## Pseudomonas aeruginosa PA4179 Probable porin

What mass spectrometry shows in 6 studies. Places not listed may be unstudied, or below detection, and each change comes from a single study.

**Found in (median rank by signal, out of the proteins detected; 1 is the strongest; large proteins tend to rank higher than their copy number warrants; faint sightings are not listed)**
• cultured cells (Pseudomonas aeruginosa with Pseudomonas phage WCHPA-P1) — #1100 of 3400 (1 study)
• cultured cells (Pseudomonas aeruginosa with Pseudomonas phage phiKZ) — #1300 of 3300 (1 study)
• cultured cells — #1300 of 2800 (3 studies, 1300 to 1500)

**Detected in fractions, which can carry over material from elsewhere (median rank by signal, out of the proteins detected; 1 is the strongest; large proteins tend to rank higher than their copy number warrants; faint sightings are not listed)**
• cultured cells, membranes — #100 of 430 (1 study)

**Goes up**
• Pseudomonas aeruginosa PAO1 cells | 10 µM D3 vs DMSO | 1.8-fold (n=4)